**acdh-9 – Acyl CoA DeHydrogenase, Caenorhabditis elegans**

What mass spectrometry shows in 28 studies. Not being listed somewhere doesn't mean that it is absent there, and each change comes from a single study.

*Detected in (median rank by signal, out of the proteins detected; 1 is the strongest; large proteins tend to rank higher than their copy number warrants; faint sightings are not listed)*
* whole animal	#540 of 4700 (4 studies, 410 to 550)
* young adult	#690 of 4900 (3 studies, 600 to 850)
* whole body	#670 of 3300 (8 studies, middle half 560 to 820)
* intestine	#590 of 2100 (1 study)
* whole organism	#860 of 4100 (6 studies, 560 to 1700)
* larva	#970 of 3300 (1 study)
* dauer larva	#940 of 3100 (1 study)
* whole worm	#710 of 1400 (1 study)
* L4 larva	#800 of 1700 (1 study)
* adult worm	#990 of 2100 (1 study)
* gonad	#1600 of 2500 (1 study)

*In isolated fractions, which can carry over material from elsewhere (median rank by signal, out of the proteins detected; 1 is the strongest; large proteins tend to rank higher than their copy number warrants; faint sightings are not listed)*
* whole animal, polysomes	#440 of 2900 (1 study)
* whole animal, insoluble fraction	#630 of 3900 (1 study)
* whole-animal lysate, insoluble fraction	#530 of 2700 (1 study)
* whole-animal lysate, soluble fraction	#1100 of 4000 (1 study)

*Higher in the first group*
* single whole adult Caenorhabditis elegans worms; adult day 10 vs adult day 1: 2.1× (n=10)
* single whole adult Caenorhabditis elegans worms; adult day 5 vs adult day 1: 1.9× (n=11)

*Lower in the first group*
* whole adult C. elegans worms; day 15 vs day 1 of adulthood, wild type: 1.6× (n=4)
* whole 4-day-old adult Caenorhabditis elegans EG1285 unc-47p::GFP GABAergic reporter worms; 200 µg/mL silica nanoparticles vs water mock control: 1.6× (n=6)

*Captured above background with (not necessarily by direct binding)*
* immunoprecipitates from wild-type Caenorhabditis elegans at day 5 of adulthood; anti-Lys48-linked polyubiquitin IP vs anti-FLAG control IP: quantified only in K48 polyUb IP (n=3)
* GFP-Trap pull-downs from Caenorhabditis elegans; GCN-1 pull-down vs N2 control: 2.4× (n=3)

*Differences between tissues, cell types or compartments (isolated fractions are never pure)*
* Caenorhabditis elegans; gonad vs intestine, single-worm tissue: 8.3× lower (n=6)
* Caenorhabditis elegans; gonad vs intestine, tissue pooled from five worms: 22× lower (n=4)